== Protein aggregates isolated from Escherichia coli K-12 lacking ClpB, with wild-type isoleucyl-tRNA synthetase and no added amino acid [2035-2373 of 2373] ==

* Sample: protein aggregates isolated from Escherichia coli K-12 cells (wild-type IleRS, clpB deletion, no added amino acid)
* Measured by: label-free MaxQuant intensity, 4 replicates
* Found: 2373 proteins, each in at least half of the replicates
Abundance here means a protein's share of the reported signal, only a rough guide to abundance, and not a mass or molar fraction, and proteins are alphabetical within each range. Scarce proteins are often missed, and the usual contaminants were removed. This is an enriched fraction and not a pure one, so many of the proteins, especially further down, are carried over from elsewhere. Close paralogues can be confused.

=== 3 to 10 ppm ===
gene	accession	protein
aat	P0A8P1	Leucyl/phenylalanyl-tRNA--protein transferase
agaR	P0ACK2	Putative aga operon transcriptional repressor
alkA	P04395	DNA-3-methyladenine glycosylase 2
allE	P75713	(S)-ureidoglycine aminohydrolase
ampC	P00811	Beta-lactamase
ampH	P0AD70	D-alanyl-D-alanine-carboxypeptidase/endopeptidase AmpH
appA	P07102	Phytase AppA
araC	P0A9E0	Arabinose operon regulatory protein
araH	P0AE26	L-arabinose transport system permease protein AraH
arnB	P77690	UDP-4-amino-4-deoxy-L-arabinose--oxoglutarate aminotransferase
asnC	P0ACI6	Regulatory protein AsnC
astA	P0AE37	Arginine N-succinyltransferase
astE	P76215	Succinylglutamate desuccinylase
bdcA	P39333	Cyclic-di-GMP-binding biofilm dispersal mediator protein
betI	P17446	HTH-type transcriptional regulator BetI
bfr	P0ABD3	Bacterioferritin
bioD2	P0A6E9	ATP-dependent dethiobiotin synthetase BioD 2
bioH	P13001	Pimeloyl-[acyl-carrier protein] methyl ester esterase
bssR	P0AAY1	Biofilm regulator BssR
btuE	P06610	Thioredoxin/glutathione peroxidase BtuE
btuR	P0A9H5	Corrinoid adenosyltransferase
caiA	P60584	Crotonobetainyl-CoA reductase
chbR	P17410	HTH-type transcriptional regulator ChbR
cheY	P0AE67	Chemotaxis protein CheY
chiA	P13656	Probable bifunctional chitinase/lysozyme
clpS	P0A8Q6	ATP-dependent Clp protease adapter protein ClpS
clsC	P75919	Cardiolipin synthase C
coaE	P0A6I9	Dephospho-CoA kinase
cobU	P0AE76	Bifunctional adenosylcobalamin biosynthesis protein CobU
cohE	P75974	Prophage repressor CohE
comR	P75952	HTH-type transcriptional repressor ComR
cpxP	P0AE85	Periplasmic protein CpxP
cueR	P0A9G4	HTH-type transcriptional regulator CueR
cutC	P67826	PF03932 family protein CutC
dapE	P0AED7	Succinyl-diaminopimelate desuccinylase
dcm	P0AED9	DNA-cytosine methyltransferase
dgoR	P31460	Galactonate operon transcriptional repressor
dnaT	P0A8J2	Replication restart protein DnaT
dusC	P33371	tRNA-dihydrouridine(16) synthase
dut	P06968	Deoxyuridine 5'-triphosphate nucleotidohydrolase
ebgR	P06846	HTH-type transcriptional regulator EbgR
efeB	P31545	Deferrochelatase
epmA	P0A8N7	Elongation factor P--(R)-beta-lysine ligase
eutL	P76541	Bacterial microcompartment shell protein EutL
eutM	P0ABF4	Bacterial microcompartment shell protein EutM
fadD	P69451	Long-chain-fatty-acid--CoA ligase
fadH	P42593	2,4-dienoyl-CoA reductase [(2E)-enoyl-CoA-producing]
fdhD	P32177	Sulfur carrier protein FdhD
fdoG	P32176	Formate dehydrogenase-O major subunit
feaB	P80668	Phenylacetaldehyde dehydrogenase
fic	P20605	Probable protein adenylyltransferase Fic
frdB	P0AC47	Fumarate reductase iron-sulfur subunit
frlR	P45544	Probable fructoselysine utilization operon transcriptional repressor
ftsL	P0AEN4	Cell division protein FtsL
ftsP	P26648	Cell division protein FtsP
gadE	P63204	Transcriptional regulator GadE
galK	P0A6T3	Galactokinase
glaR	P37338	HTH-type transcriptional repressor GlaR
glcC	P0ACL5	Glc operon transcriptional activator
glgS	P26649	Surface composition regulator
gluQ	P27305	Glutamyl-Q tRNA(Asp) synthetase
glxR	P77161	2-hydroxy-3-oxopropionate reductase
gss	P0AES0	Bifunctional glutathionylspermidine synthetase/amidase
guaD	P76641	Guanine deaminase
gudD	P0AES2	Glucarate dehydratase
holC	P28905	DNA polymerase III subunit chi
htrL	P25666	Protein HtrL
hyfB	P23482	Hydrogenase-4 component B
hypD	P24192	Hydrogenase maturation factor HypD
ibpB	P0C058	Small heat shock protein IbpB
inaA	P27294	Protein InaA
insC6/insC5/insC4/…	P0CF45	Transposase InsC for insertion element IS2K
insE5/insE4/insE3/…	P0CF70	Transposase InsE for insertion sequence IS3E
insI4/insI3/insI1	P0CF90	Transposase InsI for insertion sequence element IS30D
intF	P71298	Prophage integrase IntF
kduI	Q46938	4-deoxy-L-threo-5-hexosulose-uronate ketol-isomerase
ldcA	P76008	Murein tetrapeptide carboxypeptidase
lhgD	P37339	L-2-hydroxyglutarate dehydrogenase
lplA	P32099	Lipoate-protein ligase A
lpxB	P10441	Lipid-A-disaccharide synthase
lsrD	P0AFS1	Autoinducer 2 import system permease protein LsrD
lysO	P75826	Lysine exporter LysO
maa	P77791	Maltose O-acetyltransferase
malX	P19642	PTS system maltose-specific EIICB component
mcbR	P76114	HTH-type transcriptional regulator McbR
mepA	P0C0T5	Penicillin-insensitive murein endopeptidase
mgsA	P0A731	Methylglyoxal synthase
mhpE	P51020	4-hydroxy-2-oxovalerate aldolase
mlaB	P64602	Intermembrane phospholipid transport system binding protein MlaB
mnaT	P76112	L-amino acid N-acyltransferase MnaT
modE	P0A9G8	DNA-binding transcriptional dual regulator ModE
mpaA	P0ACV6	Murein peptide amidase A
mqsA	Q46864	Antitoxin MqsA
murF	P11880	UDP-N-acetylmuramoyl-tripeptide--D-alanyl-D-alanine ligase
narH	P11349	Respiratory nitrate reductase 1 beta chain
narI	P11350	Respiratory nitrate reductase 1 gamma chain
nemA	P77258	N-ethylmaleimide reductase
nemR	P67430	HTH-type transcriptional repressor NemR
nimR	P76241	HTH-type transcriptional regulator NimR
nrdH	P0AC65	Glutaredoxin-like protein NrdH
nsrR	P0AF63	HTH-type transcriptional repressor NsrR
nth	P0AB83	Endonuclease III
nudF	Q93K97	ADP-ribose pyrophosphatase
nudK	P37128	GDP-mannose pyrophosphatase
pdxI	P25906	Pyridoxine 4-dehydrogenase
pdxY	P77150	Pyridoxal kinase PdxY
pgrR	P77333	HTH-type transcriptional regulator PgrR
phnP	P16692	Phosphoribosyl 1,2-cyclic phosphate phosphodiesterase
potE	P0AAF1	Putrescine transporter PotE
prmA	P0A8T1	Ribosomal protein L11 methyltransferase
pspC	P0AFN2	Phage shock protein C
pspE	P23857	Thiosulfate sulfurtransferase PspE
ptsN	P69829	Nitrogen regulatory protein
purN	P08179	Phosphoribosylglycinamide formyltransferase
puuR	P0A9U6	HTH-type transcriptional regulator PuuR
qorB	P39315	Quinone oxidoreductase 2
ratA	P0AGL5	Ribosome association toxin RatA
rbsD	P04982	D-ribose pyranase
rclA	P77212	Probable pyridine nucleotide-disulfide oxidoreductase RclA
rcnB	P64534	Nickel/cobalt homeostasis protein RcnB
recR	P0A7H6	Recombination protein RecR
recT	P33228	Protein RecT
recX	P33596	Regulatory protein RecX
rhmA	P76469	2-keto-3-deoxy-L-rhamnonate aldolase
rihA	P41409	Pyrimidine-specific ribonucleoside hydrolase RihA
rimI	P0A944	[Ribosomal protein bS18]-alanine N-acetyltransferase
rimK	P0C0U4	Ribosomal protein bS6--L-glutamate ligase
rlmC	P75817	23S rRNA (uracil(747)-C(5))-methyltransferase RlmC
rlmD	P55135	23S rRNA (uracil(1939)-C(5))-methyltransferase RlmD
rlmG	P42596	Ribosomal RNA large subunit methyltransferase G
rplV	P61175	Large ribosomal subunit protein uL22
rppH	P0A776	RNA pyrophosphohydrolase
rpsT	P0A7U7	Small ribosomal subunit protein bS20
rsmE	P0AGL7	Ribosomal RNA small subunit methyltransferase E
rssA	P0AFR0	NTE family protein RssA
rsxC	P77611	Ion-translocating oxidoreductase complex subunit C
rtcA	P46849	RNA 3'-terminal phosphate cyclase
sad	P76149	Succinate semialdehyde dehydrogenase [NAD(P)+] Sad
sdiA	P07026	Regulatory protein SdiA
sgcE	P39362	Protein SgcE
sgcR	P39361	Putative sgc region transcriptional regulator
sgrR	P33595	HTH-type transcriptional regulator SgrR
sspA	P0ACA3	Stringent starvation protein A
ssuD	P80645	Alkanesulfonate monooxygenase
sufA	P77667	Iron-sulfur cluster assembly protein SufA
sufE	P76194	Cysteine desulfuration protein SufE
syd	P0A8U0	Protein Syd
tag	P05100	DNA-3-methyladenine glycosylase 1
tdk	P23331	Thymidine kinase
topB	P14294	DNA topoisomerase 3
torR	P38684	TorCAD operon transcriptional regulatory protein TorR
tqsA	P0AFS5	AI-2 transport protein TqsA
trmD	P0A873	tRNA (guanine-N(1)-)-methyltransferase
trmL	P0AGJ7	tRNA (cytidine(34)-2'-O)-methyltransferase
tsaB	P76256	tRNA threonylcarbamoyladenosine biosynthesis protein TsaB
tusB	P45530	Protein TusB
tusD	P45532	Sulfurtransferase TusD
tusE	P0AB18	Sulfurtransferase TusE
ulaD	P39304	3-keto-L-gulonate-6-phosphate decarboxylase UlaD
waaG	P25740	Lipopolysaccharide glucosyltransferase WaaG
wecF	P56258	TDP-N-acetylfucosamine:lipid II N-acetylfucosaminyltransferase
xapA	P45563	Purine nucleoside phosphorylase 2
xdhB	Q46800	Putative xanthine dehydrogenase FAD-binding subunit XdhB
xseB	P0A8G9	Exodeoxyribonuclease 7 small subunit
yahJ	P77554	Uncharacterized protein YahJ
ybaQ	P0A9T6	Uncharacterized HTH-type transcriptional regulator YbaQ
ybbP	P77504	Uncharacterized ABC transporter permease YbbP
ybcM	P77634	Uncharacterized HTH-type transcriptional regulator YbcM
ybfF	P75736	Esterase YbfF
yceM	P75931	Putative oxidoreductase YceM
ycgM	P76004	Oxaloacetate tautomerase YcgM
ycjW	P77615	Uncharacterized HTH-type transcriptional regulator YcjW
ycjX	P76046	Ras-like GTPase YcjX
ydcJ	P76097	2-oxoadipate dioxygenase/decarboxylase
ydcS	P76108	Bifunctional polyhydroxybutyrate synthase / ABC transporter periplasmic binding protein
yddH	P76121	Uncharacterized protein YddH
ydeP	P77561	Protein YdeP
ydfK/ynaE	P76154	Cold shock protein YdfK
ydiK	P0AFS7	Putative transport protein YdiK
ydiO	P0A9U8	Probable acyl-CoA dehydrogenase YdiO
yeaC	P76231	Uncharacterized protein YeaC
yecA	P0AD05	Uncharacterized protein YecA
yecJ	P0AD10	Uncharacterized protein YecJ
yedF	P0AA31	Putative sulfur carrier protein YedF
yegS	P76407	Lipid kinase YegS
yeiE	P0ACR4	Uncharacterized HTH-type transcriptional regulator YeiE
yfdV	P0AA49	Uncharacterized transporter YfdV
yfiB	P07021	Putative lipoprotein YfiB
ygcR	Q46908	Putative electron transfer flavoprotein subunit YgcR
ygfF	P52037	Uncharacterized oxidoreductase YgfF
ygfI	P52044	Uncharacterized HTH-type transcriptional regulator YgfI
ygfX	Q46824	Inner membrane protein YgfX
yhfA	P0ADX1	Protein YhfA
yhhW	P46852	Quercetin 2,3-dioxygenase
yiaJ	P37671	DNA-binding transcriptional repressor YiaJ
yibA	P0ADK6	Protein YibA
yibH/yiaV	P0AFV0	Inner membrane protein YibH
yicL	P31437	Uncharacterized inner membrane transporter YicL
yjdJ	P39274	Uncharacterized protein YjdJ
yjdN	P16681	Protein YjdN
yjeJ	P39279	Uncharacterized protein YjeJ
yjfP	P39298	Esterase YjfP
yjgH	P39332	RutC family protein YjgH
yjgL	P39336	Uncharacterized protein YjgL
yjjV	P39408	Uncharacterized metal-dependent hydrolase YjjV
ykfA	P75678	Uncharacterized protein YkfA
ykfC	Q47688	Protein YkfC
ykgF	P77536	Uncharacterized electron transport protein YkgF
ymfJ	P75973	Uncharacterized protein YmfJ
yoaC	P64490	Uncharacterized protein YoaC
yohF	P33368	Uncharacterized oxidoreductase YohF
yqeG	P63340	Inner membrane transport protein YqeG
yqiA	P0A8Z7	Esterase YqiA
znuC	P0A9X1	Zinc import ATP-binding protein ZnuC

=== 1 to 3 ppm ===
gene	accession	protein_name
agaV	P42904	N-acetylgalactosamine-specific phosphotransferase enzyme IIB component 2
amiD	P75820	N-acetylmuramoyl-L-alanine amidase AmiD
ampD	P13016	1,6-anhydro-N-acetylmuramyl-L-alanine amidase AmpD
apaG	P62672	Protein ApaG
ascG	P24242	HTH-type transcriptional regulator AscG
caiB	P31572	L-carnitine CoA-transferase
chbA	P69791	PTS system N,N'-diacetylchitobiose-specific EIIA component
chbG	P37794	Chitooligosaccharide deacetylase ChbG
cheW	P0A964	Chemotaxis protein CheW
cho	P76213	Excinuclease cho
dcd	P28248	dCTP deaminase
dgcJ	P76237	Probable diguanylate cyclase DgcJ
dinI	P0ABR1	DNA damage-inducible protein I
dkgB	P30863	Methylglyoxal reductase DkgB
dsdA	P00926	D-serine dehydratase
etp	P0ACZ2	Low molecular weight protein-tyrosine-phosphatase Etp
fadM	P77712	Long-chain acyl-CoA thioesterase FadM
fldB	P0ABY4	Flavodoxin 2
ftnB	P0A9A2	Bacterial non-heme ferritin-like protein
fumE	P11663	Fumarase E
gntK	P46859	Thermoresistant gluconokinase
hcaB	P0CI31	3-phenylpropionate-dihydrodiol/cinnamic acid-dihydrodiol dehydrogenase
hcaD	P77650	3-phenylpropionate/cinnamic acid dioxygenase ferredoxin--NAD(+) reductase component
hemF	P36553	Oxygen-dependent coproporphyrinogen-III oxidase
holD	P28632	DNA polymerase III subunit psi
idi	Q46822	Isopentenyl-diphosphate Delta-isomerase
ispF	P62617	2-C-methyl-D-erythritol 2,4-cyclodiphosphate synthase
kdgK	P37647	2-dehydro-3-deoxygluconokinase
lipB	P60720	Octanoyltransferase
lldR	P0ACL7	Putative L-lactate dehydrogenase operon regulatory protein
lysA	P00861	Diaminopimelate decarboxylase
marA	P0ACH5	Multiple antibiotic resistance protein MarA
mcrC	P15006	Type IV methyl-directed restriction enzyme EcoKMcrBC
mepM	P0AFS9	Murein DD-endopeptidase MepM
mlaE	P64606	Intermembrane phospholipid transport system permease protein MlaE
moaD	P30748	Molybdopterin synthase sulfur carrier subunit
mocA	Q46810	Molybdenum cofactor cytidylyltransferase
mog	P0AF03	Molybdopterin adenylyltransferase
murR	P77245	HTH-type transcriptional regulator MurR
panE	P0A9J4	2-dehydropantoate 2-reductase
pepE	P0A7C6	Peptidase E
pflD	P32674	Probable dehydratase PflD
phnN	P16690	Ribose 1,5-bisphosphate phosphokinase PhnN
phoH	P0A9K1	Protein PhoH
polB	P21189	DNA polymerase II
priA	P17888	Replication restart protein PriA
psuG	P33025	Pseudouridine-5'-phosphate glycosidase
punC	P37597	Purine nucleoside transporter
puuD	P76038	Gamma-glutamyl-gamma-aminobutyrate hydrolase PuuD
rbn	P0A8V0	Ribonuclease BN
rbsR	P0ACQ0	Ribose operon repressor
rdsA	P37631	Ribosomal RNA dihydrouridine synthase
recO	P0A7H3	DNA repair protein RecO
rnlB	P52130	Antitoxin RnlB
rnm	P77766	5'-3' exoribonuclease Rnm
rsmJ	P68567	Ribosomal RNA small subunit methyltransferase J
rspA	P38104	Starvation-sensing protein RspA
rutR	P0ACU2	HTH-type transcriptional regulator RutR
sfsA	P0A823	Sugar fermentation stimulation protein A
srlD	P05707	Sorbitol-6-phosphate 2-dehydrogenase
sulA	P0AFZ5	Cell division inhibitor SulA
sutR	P77626	HTH-type transcriptional regulator SutR
tadA	P68398	tRNA-specific adenosine deaminase
tam	P76145	Trans-aconitate 2-methyltransferase
tatD	P27859	3'-5' ssDNA/RNA exonuclease TatD
thiQ	P31548	Thiamine import ATP-binding protein ThiQ
tilS	P52097	tRNA(Ile)-lysidine synthase
torS	P39453	Sensor protein TorS
truB	P60340	tRNA pseudouridine synthase B
tusC	P45531	Protein TusC
uspC	P46888	Universal stress protein C
uxaA	P42604	Altronate dehydratase
wecD	P27832	dTDP-fucosamine acetyltransferase
xylA	P00944	Xylose isomerase
yacC	P0AA95	Uncharacterized protein YacC
yacG	P0A8H8	DNA gyrase inhibitor YacG
ybaA	P0AAQ6	Uncharacterized protein YbaA
ycgJ	P76001	Uncharacterized protein YcgJ
ycgX	P75988	Uncharacterized protein YcgX
ycjG	P51981	L-Ala-D/L-Glu epimerase
ydeJ	P31131	Protein YdeJ
ydiP	P77402	Uncharacterized HTH-type transcriptional regulator YdiP
ydiR	P77378	Putative electron transfer flavoprotein subunit YdiR
yfjH	P52123	Uncharacterized protein YfjH
ygaV	P77295	HTH-type transcriptional regulator YgaV
ygiQ	Q46861	UPF0313 protein YgiQ
yhaM	P42626	UPF0597 protein YhaM
yhdZ	P45769	Uncharacterized amino-acid ABC transporter ATP-binding protein YhdZ
yhfZ	P45552	Uncharacterized protein YhfZ
yiaC	P37664	Peptidyl-lysine N-acetyltransferase YiaC
yidR	P31455	Uncharacterized protein YidR
yidZ	P31463	HTH-type transcriptional regulator YidZ
yigZ	P27862	IMPACT family member YigZ
ykgG	P77433	Uncharacterized protein YkgG
yobB	P76280	Uncharacterized protein YobB

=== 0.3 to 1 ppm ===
symbol	accession	name
alsE	P32719	D-allulose-6-phosphate 3-epimerase
betA	P17444	Oxygen-dependent choline dehydrogenase
cytR	P0ACN7	HTH-type transcriptional repressor CytR
folB	P0AC16	Dihydroneopterin aldolase
fsaA	P78055	Fructose-6-phosphate aldolase 1
garK	P23524	Glycerate 2-kinase
glpA	P0A9C0	Anaerobic glycerol-3-phosphate dehydrogenase subunit A
intS	P37326	Prophage integrase IntS
kdsC	P0ABZ4	3-deoxy-D-manno-octulosonate 8-phosphate phosphatase KdsC
melR	P0ACH8	Melibiose operon regulatory protein
mutM	P05523	Formamidopyrimidine-DNA glycosylase
nanA	P0A6L4	N-acetylneuraminate lyase
paoD	P77183	Molybdenum cofactor insertion chaperone PaoD
pldB	P07000	Lysophospholipase L2
punR	P0ACR2	HTH-type transcriptional regulator PunR
pyrE	P0A7E3	Orotate phosphoribosyltransferase
rspB	P38105	Starvation-sensing protein RspB
sdaB	P30744	L-serine dehydratase 2
truC	P0AA41	tRNA pseudouridine synthase C
yagE	P75682	Putative 2-dehydro-3-deoxy-D-gluconate aldolase YagE
yaiI	P0A8D3	UPF0178 protein YaiI
yeeY	P76369	Uncharacterized HTH-type transcriptional regulator YeeY
yejG	P0AD21	Uncharacterized protein YejG
ygeW	Q46803	Putative carbamoyltransferase YgeW
ygeY	P65807	Uncharacterized protein YgeY
yhjC	P37641	Uncharacterized HTH-type transcriptional regulator YhjC
yihM	P32134	Uncharacterized protein YihM
yjaA	P09162	Uncharacterized protein YjaA

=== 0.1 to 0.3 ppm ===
gene_name	accession	description
thiG	P30139	Thiazole synthase
yafZ/yfjQ	P77206	UPF0380 protein YafZ